# OJ1124_G07.11, Sucrase-like protein, Oryza sativa

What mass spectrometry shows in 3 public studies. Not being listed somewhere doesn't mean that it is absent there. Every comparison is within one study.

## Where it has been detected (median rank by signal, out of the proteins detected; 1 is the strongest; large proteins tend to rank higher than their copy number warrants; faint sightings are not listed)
leaf [rank 1200 of 7800 (3 studies, 840 to 2100)]
seed [rank 1900 of 6000 (1 study)]

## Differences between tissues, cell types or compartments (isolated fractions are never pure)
Oryza sativa | seed vs leaf | 2.6-fold lower (n=3)